## KU70, ATP-dependent DNA helicase 2 subunit KU70 in Arabidopsis thaliana [Q9FQ08]

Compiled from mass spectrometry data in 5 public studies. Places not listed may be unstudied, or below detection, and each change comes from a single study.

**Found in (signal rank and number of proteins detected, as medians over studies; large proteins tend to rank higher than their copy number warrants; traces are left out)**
• embryo; no. 640 of 1900 (1 study)
• seed; no. 3400 of 7800 (1 study)
• seedling; no. 3200 of 6000 (2 studies, 2600 to 3900)

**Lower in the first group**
• seeds of Arabidopsis thaliana accession Cvi-0 vs seeds of Arabidopsis thaliana accession Col-0; Cvi-0 vs Col-0, imbibed seeds, monosomal fraction: 2.6× (n=3)